Aminomethyltransferase (amt) in Xenopus tropicalis

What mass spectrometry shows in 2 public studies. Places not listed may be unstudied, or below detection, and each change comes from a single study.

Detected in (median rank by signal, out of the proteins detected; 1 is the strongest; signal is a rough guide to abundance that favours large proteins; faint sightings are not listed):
- back skin; rank 410 of 2100 (1 study)
- embryo; rank 450 of 1900 (1 study)
- toe tip with claw; rank 620 of 2100 (1 study)
- toe tip; rank 700 of 2300 (1 study)